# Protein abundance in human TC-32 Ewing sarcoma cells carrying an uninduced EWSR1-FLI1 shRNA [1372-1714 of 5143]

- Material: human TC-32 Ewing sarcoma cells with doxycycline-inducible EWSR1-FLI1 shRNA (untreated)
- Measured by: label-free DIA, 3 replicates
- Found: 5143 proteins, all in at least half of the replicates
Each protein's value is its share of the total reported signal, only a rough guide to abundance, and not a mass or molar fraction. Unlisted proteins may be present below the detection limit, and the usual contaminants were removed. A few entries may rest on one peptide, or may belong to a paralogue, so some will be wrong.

Laminin subunit gamma-1 (LAMC1): 100 ppm; Charged multivesicular body protein 5 (CHMP5): 100 ppm; GTP-binding protein 1 (GTPBP1): 100 ppm; Protein PRRC2A (PRRC2A): 100 ppm; BUB3-interacting and GLEBS motif-containing protein ZNF207 (ZNF207): 100 ppm; N-alpha-acetyltransferase 50 (NAA50): 100 ppm; Eukaryotic translation initiation factor 3 subunit K (EIF3K): 100 ppm; Developmentally-regulated GTP-binding protein 1 (DRG1): 100 ppm; N-acetylneuraminate-9-phosphate synthase (NANS): 100 ppm; Small glutamine-rich tetratricopeptide repeat-containing protein beta (SGTB): 100 ppm; Galactokinase (GALK1): 100 ppm; Protein transport protein Sec24D (SEC24D): 100 ppm; Rap1 GTPase-GDP dissociation stimulator 1 (RAP1GDS1): 100 ppm.
Histone-lysine N-methyltransferase SETD2 (SETD2): 100 ppm; ATP-binding cassette sub-family B member 6 (ABCB6): 100 ppm; Endothelial differentiation-related factor 1 (EDF1): 100 ppm; Lipoma-preferred partner (LPP): 100 ppm; Malectin (MLEC): 100 ppm; Succinate--CoA ligase [ADP-forming] subunit beta, mitochondrial (SUCLA2): 100 ppm; Sorting and assembly machinery component 50 homolog (SAMM50): 100 ppm; Luc7-like protein 3 (LUC7L3): 100 ppm; Ras-specific guanine nucleotide-releasing factor RalGPS2 (RALGPS2): 100 ppm; TP53-binding protein 1 (TP53BP1): 100 ppm; 2-hydroxyacyl-CoA lyase 2 (ILVBL): 100 ppm; Integrin alpha-1 (ITGA1): 99 ppm; Peptidyl-prolyl cis-trans isomerase-like 1 (PPIL1): 99 ppm.
UV excision repair protein RAD23 homolog B (RAD23B): 99 ppm; Heterochromatin protein 1-binding protein 3 (HP1BP3): 99 ppm; tRNA N6-adenosine threonylcarbamoyltransferase (OSGEP): 99 ppm; Inactive tyrosine-protein kinase 7 (PTK7): 99 ppm; GPI-anchor transamidase component PIGT (PIGT): 99 ppm; Ubiquitin carboxyl-terminal hydrolase 9X (USP9X): 99 ppm; MICOS complex subunit MIC13 (MICOS13): 99 ppm; Zinc finger ZZ-type and EF-hand domain-containing protein 1 (ZZEF1): 98 ppm; mRNA turnover protein 4 homolog (MRTO4): 98 ppm; Sorting nexin-2 (SNX2): 98 ppm; Erlin-2 (ERLIN2): 98 ppm; Cleavage stimulation factor subunit 3 (CSTF3): 98 ppm; Cullin-5 (CUL5): 98 ppm.
Keratin, type II cytoskeletal 7 (KRT7): 98 ppm; Dynein axonemal heavy chain 5 (DNAH5): 98 ppm; Tubulin-specific chaperone A (TBCA): 98 ppm; NAD-capped RNA hydrolase NUDT12 (NUDT12): 97 ppm; LIM domain only protein 7 (LMO7): 97 ppm; Myosin light polypeptide 6 (MYL6): 97 ppm; Glyoxylate reductase/hydroxypyruvate reductase (GRHPR): 97 ppm; Methylthioribose-1-phosphate isomerase (MRI1): 97 ppm; Protein DEK (DEK): 97 ppm; Solute carrier family 26 member 6 (SLC26A6): 97 ppm; Xaa-Pro aminopeptidase 1 (XPNPEP1): 97 ppm; HEAT repeat-containing protein 1 (HEATR1): 97 ppm; Zinc finger protein 638 (ZNF638): 97 ppm.
ATP-dependent RNA helicase DDX19A (DDX19A): 96 ppm; N-acetyl-D-glucosamine kinase (NAGK): 96 ppm; Cullin-3 (CUL3): 96 ppm; Complex I assembly factor ACAD9, mitochondrial (ACAD9): 96 ppm; Sodium- and chloride-dependent glycine transporter 1 (SLC6A9): 96 ppm; Peptidyl-prolyl cis-trans isomerase FKBP8 (FKBP8): 96 ppm; Mitochondrial-processing peptidase subunit alpha (PMPCA): 96 ppm; Glucose-induced degradation protein 4 homolog (GID4): 96 ppm; Tubulin-specific chaperone E (TBCE): 96 ppm; Transmembrane 9 superfamily member 3 (TM9SF3): 96 ppm; Prenylcysteine oxidase 1 (PCYOX1): 96 ppm; N-alpha-acetyltransferase 10 (NAA10): 96 ppm; Hydroxysteroid dehydrogenase-like protein 2 (HSDL2): 96 ppm.
Homeobox protein Hox-C10 (HOXC10): 95 ppm; Glutamine-dependent NAD(+) synthetase (NADSYN1): 95 ppm; cAMP-dependent protein kinase type II-alpha regulatory subunit (PRKAR2A): 95 ppm; Signal peptide peptidase (HM13): 95 ppm; OCIA domain-containing protein 1 (OCIAD1): 95 ppm; Aldo-keto reductase family 1 member B1 (AKR1B1): 95 ppm; Biogenesis of lysosome-related organelles complex 1 subunit 6 (BLOC1S6): 95 ppm; Cytochrome c (CYCS): 94 ppm; Mitochondrial antiviral-signaling protein (MAVS): 94 ppm; Probable ATP-dependent RNA helicase DHX37 (DHX37): 94 ppm; Mitochondrial adenyl nucleotide antiporter SLC25A24 (SLC25A24): 94 ppm; Guanine nucleotide-binding protein-like 3 (GNL3): 94 ppm; Centrosome-associated protein 350 (CEP350): 94 ppm.
Glutathione S-transferase Mu 4 (GSTM4): 94 ppm; Small ribosomal subunit protein mS39 (PTCD3): 94 ppm; Coatomer subunit gamma-2 (COPG2): 94 ppm; Ran-binding protein 3 (RANBP3): 94 ppm; Ribonucleases P/MRP protein subunit POP1 (POP1): 94 ppm; Adapter molecule crk (CRK): 94 ppm; TBC1 domain family member 15 (TBC1D15): 94 ppm; Cytoplasmic FMR1-interacting protein 1 (CYFIP1): 94 ppm; Ras-related protein Rab-1A (RAB1A): 93 ppm; AMP deaminase 2 (AMPD2): 93 ppm; RNA-binding protein Raly (RALY): 93 ppm; Bromodomain adjacent to zinc finger domain protein 2A (BAZ2A): 93 ppm; Serine hydroxymethyltransferase, cytosolic (SHMT1): 93 ppm.
Enolase-phosphatase E1 (ENOPH1): 93 ppm; Dihydropteridine reductase (QDPR): 93 ppm; Translocation protein SEC63 homolog (SEC63): 93 ppm; Acyl-coenzyme A thioesterase 9, mitochondrial (ACOT9): 93 ppm; Mitochondrial import inner membrane translocase subunit TIM50 (TIMM50): 92 ppm; Nuclear pore complex protein Nup205 (NUP205): 92 ppm; Prosaposin (PSAP): 92 ppm; Poly(A) RNA polymerase, mitochondrial (MTPAP): 92 ppm; Kynurenine--oxoglutarate transaminase 3 (KYAT3): 92 ppm; Interferon-induced, double-stranded RNA-activated protein kinase (EIF2AK2): 92 ppm; Guanine nucleotide-binding protein-like 1 (GNL1): 92 ppm; Inositol 1,4,5-trisphosphate-gated calcium channel ITPR2 (ITPR2): 92 ppm; Proteasome subunit beta type-6 (PSMB6): 91 ppm.
Carboxymethylenebutenolidase homolog (CMBL): 91 ppm; Interferon-induced protein with tetratricopeptide repeats 3 (IFIT3): 91 ppm; Ubiquitin-protein ligase E3A (UBE3A): 91 ppm; Serine/threonine-protein kinase Nek9 (NEK9): 90 ppm; SAP domain-containing ribonucleoprotein (SARNP): 90 ppm; High mobility group protein HMG-I/HMG-Y (HMGA1): 90 ppm; Signal recognition particle receptor subunit beta (SRPRB): 90 ppm; Stearoyl-CoA desaturase (SCD): 90 ppm; Palladin (PALLD): 90 ppm; Branched-chain-amino-acid aminotransferase, cytosolic (BCAT1): 89 ppm; Eukaryotic elongation factor 2 kinase (EEF2K): 89 ppm; AH receptor-interacting protein (AIP): 89 ppm; U4/U6.U5 tri-snRNP-associated protein 1 (SART1): 89 ppm.
Polyadenylate-binding protein 4 (PABPC4): 89 ppm; Protein disulfide-isomerase A5 (PDIA5): 89 ppm; Glutamate dehydrogenase 1, mitochondrial (GLUD1): 89 ppm; Transportin-2 (TNPO2): 89 ppm; Mitochondrial carrier homolog 2 (MTCH2): 89 ppm; MICAL-like protein 1 (MICALL1): 89 ppm; Tyrosine-protein phosphatase non-receptor type 23 (PTPN23): 89 ppm; Lysosomal acid glucosylceramidase (GBA1): 89 ppm; Translation initiation factor eIF2B subunit delta (EIF2B4): 89 ppm; Large ribosomal subunit protein mL39 (MRPL39): 89 ppm; Guanine nucleotide exchange factor VAV2 (VAV2): 88 ppm; Replication factor C subunit 4 (RFC4): 88 ppm; Proteasomal ubiquitin receptor ADRM1 (ADRM1): 88 ppm.
CD109 antigen (CD109): 88 ppm; Ubiquitin carboxyl-terminal hydrolase 10 (USP10): 88 ppm; Rab3 GTPase-activating protein non-catalytic subunit (RAB3GAP2): 88 ppm; Telomere-associated protein RIF1 (RIF1): 88 ppm; Serine/threonine-protein kinase N2 (PKN2): 88 ppm; Adenylyl cyclase-associated protein 2 (CAP2): 87 ppm; Large ribosomal subunit protein mL38 (MRPL38): 87 ppm; Thioredoxin-related transmembrane protein 1 (TMX1): 87 ppm; 28 kDa heat- and acid-stable phosphoprotein (PDAP1): 87 ppm; Peroxisomal bifunctional enzyme (EHHADH): 87 ppm; Presequence protease, mitochondrial (PITRM1): 87 ppm; Spermine synthase (SMS): 87 ppm; Ankycorbin (RAI14): 87 ppm.
Cullin-1 (CUL1): 87 ppm; Protein NipSnap homolog 2 (NIPSNAP2): 87 ppm; Alpha-1,6-mannosyl-glycoprotein 2-beta-N-acetylglucosaminyltransferase (MGAT2): 87 ppm; U4/U6 small nuclear ribonucleoprotein Prp4 (PRPF4): 87 ppm; Galectin-3-binding protein (LGALS3BP): 87 ppm; SWI/SNF-related matrix-associated actin-dependent regulator of chromatin subfamily A member 4 (SMARCA4): 87 ppm; Acylglycerol kinase, mitochondrial (AGK): 87 ppm; Calponin-3 (CNN3): 87 ppm; F-box only protein 38 (FBXO38): 86 ppm; ATP-binding cassette sub-family D member 3 (ABCD3): 86 ppm; Transcription elongation regulator 1 (TCERG1): 86 ppm; Serine/threonine-protein phosphatase 4 catalytic subunit (PPP4C): 86 ppm; Ribonucleoprotein PTB-binding 1 (RAVER1): 86 ppm.
Actin-related protein 2/3 complex subunit 1A (ARPC1A): 86 ppm; Aldehyde dehydrogenase, mitochondrial (ALDH2): 86 ppm; Methylmalonyl-CoA mutase, mitochondrial (MMUT): 86 ppm; Succinate--CoA ligase [GDP-forming] subunit beta, mitochondrial (SUCLG2): 86 ppm; Focal adhesion kinase 1 (PTK2): 86 ppm; BRCA2 and CDKN1A-interacting protein (BCCIP): 86 ppm; DNA polymerase delta catalytic subunit (POLD1): 86 ppm; Vesicle-associated membrane protein-associated protein B/C (VAPB): 85 ppm; Methanethiol oxidase (SELENBP1): 85 ppm; Mitochondrial inner membrane m-AAA protease component AFG3L2 (AFG3L2): 85 ppm; Dynamin-like GTPase OPA1, mitochondrial (OPA1): 85 ppm; Biliverdin reductase A (BLVRA): 85 ppm; Phosphoacetylglucosamine mutase (PGM3): 85 ppm.
Rho guanine nucleotide exchange factor 12 (ARHGEF12): 85 ppm; T-complex protein 1 subunit zeta-2 (CCT6B): 85 ppm; Synaptophysin-like protein 1 (SYPL1): 85 ppm; Ribosome production factor 2 homolog (RPF2): 85 ppm; ATP-dependent DNA helicase Q1 (RECQL): 85 ppm; SWI/SNF-related matrix-associated actin-dependent regulator of chromatin subfamily A member 5 (SMARCA5): 85 ppm; Signal peptidase complex subunit 2 (SPCS2): 85 ppm; Malignant T-cell-amplified sequence 1 (MCTS1): 85 ppm; Eukaryotic translation elongation factor 1 epsilon-1 (EEF1E1): 85 ppm; Symplekin (SYMPK): 85 ppm; Tumor protein D54 (TPD52L2): 85 ppm; Dynamin-2 (DNM2): 84 ppm; Transforming protein RhoA (RHOA): 84 ppm.
Serine/arginine-rich splicing factor 5 (SRSF5): 84 ppm; Importin subunit alpha-7 (KPNA6): 84 ppm; Casein kinase II subunit alpha' (CSNK2A2): 84 ppm; Ubiquitin-conjugating enzyme E2 T (UBE2T): 84 ppm; 1-phosphatidylinositol 4,5-bisphosphate phosphodiesterase gamma-1 (PLCG1): 84 ppm; Protein XRP2 (RP2): 83 ppm; Golgi integral membrane protein 4 (GOLIM4): 83 ppm; Alkyldihydroxyacetonephosphate synthase, peroxisomal (AGPS): 83 ppm; RNA-binding protein FXR2 (FXR2): 83 ppm; Vacuolar protein sorting-associated protein 26B (VPS26B): 83 ppm; Mitochondrial 10-formyltetrahydrofolate dehydrogenase (ALDH1L2): 83 ppm; Low molecular weight phosphotyrosine protein phosphatase (ACP1): 83 ppm; Anamorsin (CIAPIN1): 83 ppm.
DNA topoisomerase 2-beta (TOP2B): 83 ppm; Aspartyl aminopeptidase (DNPEP): 83 ppm; Discoidin domain-containing receptor 2 (DDR2): 83 ppm; AT-rich interactive domain-containing protein 1A (ARID1A): 82 ppm; CLIP-associating protein 1 (CLASP1): 82 ppm; Serine/threonine-protein phosphatase PP1-gamma catalytic subunit (PPP1CC): 82 ppm; Tyrosine-protein kinase Yes (YES1): 82 ppm; F-box-like/WD repeat-containing protein TBL1XR1 (TBL1XR1): 82 ppm; Lysine-specific demethylase 3B (KDM3B): 82 ppm; AP-1 complex subunit mu-1 (AP1M1): 82 ppm; DNA polymerase epsilon subunit 3 (POLE3): 82 ppm; Vacuolar protein sorting-associated protein 4B (VPS4B): 82 ppm; Laminin subunit beta-2 (LAMB2): 82 ppm.
Pogo transposable element with ZNF domain (POGZ): 81 ppm; ARF GTPase-activating protein GIT1 (GIT1): 81 ppm; Dihydrolipoyllysine-residue acetyltransferase component of pyruvate dehydrogenase complex, mitochondrial (DLAT): 81 ppm; Serine/threonine-protein kinase TAO1 (TAOK1): 81 ppm; Translation initiation factor eIF2B subunit epsilon (EIF2B5): 81 ppm; Cancer-related nucleoside-triphosphatase (NTPCR): 81 ppm; Signal recognition particle 9 kDa protein (SRP9): 81 ppm; Polymerase delta-interacting protein 2 (POLDIP2): 81 ppm; Neurofascin (NFASC): 81 ppm; Transmembrane emp24 domain-containing protein 9 (TMED9): 80 ppm; RNA cytosine C(5)-methyltransferase NSUN2 (NSUN2): 80 ppm; Peptidyl-prolyl cis-trans isomerase FKBP2 (FKBP2): 80 ppm; NHP2-like protein 1 (SNU13): 80 ppm.
Carbonyl reductase [NADPH] 3 (CBR3): 80 ppm; Cytoplasmic aconitate hydratase (ACO1): 80 ppm; Proteolipid protein 2 (PLP2): 80 ppm; Uroporphyrinogen decarboxylase (UROD): 80 ppm; Oxysterol-binding protein-related protein 8 (OSBPL8): 80 ppm; Polypyrimidine tract-binding protein 2 (PTBP2): 80 ppm; Epoxide hydrolase 1 (EPHX1): 80 ppm; Golgi SNAP receptor complex member 2 (GOSR2): 79 ppm; Protein S100-A10 (S100A10): 79 ppm; ADP-ribosylation factor-like protein 3 (ARL3): 79 ppm; Melanoma-associated antigen D2 (MAGED2): 79 ppm; Splicing factor 3A subunit 2 (SF3A2): 79 ppm; Small ribosomal subunit protein uS2m (MRPS2): 79 ppm.
Microsomal glutathione S-transferase 1 (MGST1): 79 ppm; ATP-binding cassette sub-family B member 10, mitochondrial (ABCB10): 79 ppm; BCAS3 microtubule associated cell migration factor (BCAS3): 79 ppm; Kinesin-like protein KIF23 (KIF23): 79 ppm; Peptidyl-prolyl cis-trans isomerase D (PPID): 79 ppm; Alpha-endosulfine (ENSA): 79 ppm; Epiplakin (EPPK1): 79 ppm; Exosome complex component RRP4 (EXOSC2): 79 ppm; Inverted formin-2 (INF2): 79 ppm; SNW domain-containing protein 1 (SNW1): 79 ppm; Ubiquitin carboxyl-terminal hydrolase 11 (USP11): 79 ppm; LIM domain and actin-binding protein 1 (LIMA1): 79 ppm; AP-3 complex subunit delta-1 (AP3D1): 78 ppm.
FAD synthase (FLAD1): 78 ppm; 5'-3' exoribonuclease 1 (XRN1): 78 ppm; Threonine synthase-like 1 (THNSL1): 78 ppm; Syntaxin-binding protein 2 (STXBP2): 78 ppm; Transmembrane protein 43 (TMEM43): 78 ppm; Nidogen-2 (NID2): 78 ppm; Kinesin-like protein KIF2A (KIF2A): 78 ppm; Reticulon-3 (RTN3): 78 ppm; Phosphatidylinositol transfer protein alpha isoform (PITPNA): 78 ppm; Focadhesin (FOCAD): 77 ppm; Rabankyrin-5 (ANKFY1): 77 ppm; Protein transport protein Sec61 subunit alpha isoform 1 (SEC61A1): 77 ppm; Replication protein A 32 kDa subunit (RPA2): 77 ppm.
IgG receptor FcRn large subunit p51 (FCGRT): 77 ppm; Flotillin-1 (FLOT1): 77 ppm; Ribosomal RNA processing protein 1 homolog B (RRP1B): 76 ppm; UMP-CMP kinase (CMPK1): 76 ppm; Leucine-rich repeat-containing protein 40 (LRRC40): 76 ppm; Spermatid perinuclear RNA-binding protein (STRBP): 76 ppm; Exocyst complex component 4 (EXOC4): 76 ppm; Deoxyribonuclease TATDN1 (TATDN1): 76 ppm; Charged multivesicular body protein 4a (CHMP4A): 76 ppm; 5'-nucleotidase domain-containing protein 1 (NT5DC1): 76 ppm; Peptidyl-prolyl cis-trans isomerase NIMA-interacting 1 (PIN1): 76 ppm; Protein Shroom3 (SHROOM3): 76 ppm; Tyrosine-protein phosphatase non-receptor type 11 (PTPN11): 76 ppm.
Nucleobindin-1 (NUCB1): 76 ppm; Programmed cell death protein 10 (PDCD10): 76 ppm; THO complex subunit 2 (THOC2): 76 ppm; Desmoplakin (DSP): 76 ppm; Peptidyl-prolyl cis-trans isomerase FKBP9 (FKBP9): 76 ppm; U3 small nucleolar ribonucleoprotein protein MPP10 (MPHOSPH10): 76 ppm; Ribosome biogenesis regulatory protein homolog (RRS1): 75 ppm; HBS1-like protein (HBS1L): 75 ppm; 182 kDa tankyrase-1-binding protein (TNKS1BP1): 75 ppm; Fibrillin-2 (FBN2): 75 ppm; NADH dehydrogenase [ubiquinone] 1 beta subcomplex subunit 11, mitochondrial (NDUFB11): 75 ppm; RNA-binding protein 34 (RBM34): 75 ppm; ATP-dependent RNA helicase DDX24 (DDX24): 75 ppm.
NADH dehydrogenase [ubiquinone] 1 beta subcomplex subunit 10 (NDUFB10): 75 ppm; Alpha-adducin (ADD1): 75 ppm; Kynureninase (KYNU): 75 ppm; Ras-related protein Rab-1B (RAB1B): 75 ppm; Translin-associated protein X (TSNAX): 75 ppm; Small ribosomal subunit protein eS26 (RPS26): 75 ppm; Large ribosomal subunit protein uL11m (MRPL11): 75 ppm; Nuclear pore complex protein Nup160 (NUP160): 74 ppm; Signal transducer and activator of transcription 6 (STAT6): 74 ppm; Serine/arginine-rich splicing factor 11 (SRSF11): 74 ppm; GTPase-activating protein and VPS9 domain-containing protein 1 (GAPVD1): 74 ppm; AP-3 complex subunit mu-1 (AP3M1): 74 ppm; Protein CutA (CUTA): 74 ppm.
Protein adenylyltransferase SelO, mitochondrial (SELENOO): 74 ppm; Cell surface glycoprotein MUC18 (MCAM): 74 ppm; Ribose-phosphate pyrophosphokinase 1 (PRPS1): 74 ppm; Enhancer of rudimentary homolog (ERH): 74 ppm; cAMP-dependent protein kinase type I-alpha regulatory subunit (PRKAR1A): 74 ppm; tRNA (guanine(27)-N(2))-dimethyltransferase (TRMT1L): 74 ppm; Choline-phosphate cytidylyltransferase A (PCYT1A): 74 ppm; BRCA1-associated RING domain protein 1 (BARD1): 74 ppm; Transformer-2 protein homolog alpha (TRA2A): 74 ppm; Gamma-soluble NSF attachment protein (NAPG): 74 ppm; Caveolae-associated protein 1 (CAVIN1): 74 ppm; Inosine-5'-monophosphate dehydrogenase 1 (IMPDH1): 74 ppm; V-type proton ATPase subunit E 1 (ATP6V1E1): 73 ppm.
Serine/threonine-protein phosphatase 4 regulatory subunit 2 (PPP4R2): 73 ppm; Sorting nexin-27 (SNX27): 73 ppm; Diphosphomevalonate decarboxylase (MVD): 73 ppm; ATPase family AAA domain-containing protein 3A (ATAD3A): 73 ppm; Plexin-D1 (PLXND1): 73 ppm; Charged multivesicular body protein 4b (CHMP4B): 73 ppm; Tyrosine-protein kinase JAK1 (JAK1): 73 ppm; Dolichyl-diphosphooligosaccharide--protein glycosyltransferase subunit DAD1 (DAD1): 73 ppm; YLP motif-containing protein 1 (YLPM1): 73 ppm; U4/U6 small nuclear ribonucleoprotein Prp31 (PRPF31): 73 ppm; Insulin-like growth factor 2 mRNA-binding protein 2 (IGF2BP2): 73 ppm; Threonine--tRNA ligase, mitochondrial (TARS2): 73 ppm; Transcription initiation factor TFIID subunit 1 (TAF1): 73 ppm.
Glutamine synthetase (GLUL): 72 ppm; ADP-ribosylation factor-like protein 15 (ARL15): 72 ppm; Rho-related GTP-binding protein RhoG (RHOG): 72 ppm; CTP synthase 2 (CTPS2): 72 ppm; PDZ domain-containing protein GIPC1 (GIPC1): 72 ppm; Small glutamine-rich tetratricopeptide repeat-containing protein alpha (SGTA): 72 ppm; Ribosomal RNA processing protein 1 homolog A (RRP1): 72 ppm; dCTP pyrophosphatase 1 (DCTPP1): 72 ppm; Oxidized purine nucleoside triphosphate hydrolase (NUDT1): 72 ppm; Palmitoyl-protein thioesterase 1 (PPT1): 72 ppm; Rab3 GTPase-activating protein catalytic subunit (RAB3GAP1): 72 ppm; Mannose-1-phosphate guanylyltransferase catalytic subunit beta (GMPPB): 71 ppm; Engulfment and cell motility protein 2 (ELMO2): 71 ppm.
Histone-lysine N-methyltransferase 2A (KMT2A): 71 ppm; Ubiquitin domain-containing protein UBFD1 (UBFD1): 71 ppm; Protein cholesin (CHLSN): 71 ppm; Pachytene checkpoint protein 2 homolog (TRIP13): 71 ppm; pre-rRNA 2'-O-ribose RNA methyltransferase FTSJ3 (FTSJ3): 71 ppm.